Arabidopsis thaliana At5g39840 (DExH-box ATP-dependent RNA helicase DExH18, mitochondrial) [F4KFV7]

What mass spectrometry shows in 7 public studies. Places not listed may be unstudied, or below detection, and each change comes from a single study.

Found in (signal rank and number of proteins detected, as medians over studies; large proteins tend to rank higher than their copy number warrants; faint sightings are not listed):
- cultured cells | no. 2000 of 3500 (1 study)
- cell suspension culture | no. 3100 of 4800 (1 study)
- root | no. 5000 of 7800 (2 studies, 4500 to 5500)

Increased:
- ciaf1-1 mutant vs wild type Col-0 [leaves of mature rosette of Arabidopsis thaliana]: 1.5-fold (n=2)
- lon1-1 mutant vs wild type Col-0 [8-day-old dark-grown seedlings of Arabidopsis thaliana]: 2.6-fold (n=3)

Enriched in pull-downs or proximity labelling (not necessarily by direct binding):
- mtIF3-HA pull-down vs wild-type control pull-down [anti-HA pull-downs from mitochondria purified from Arabidopsis thaliana]: quantified only in mtIF3-HA (n=2)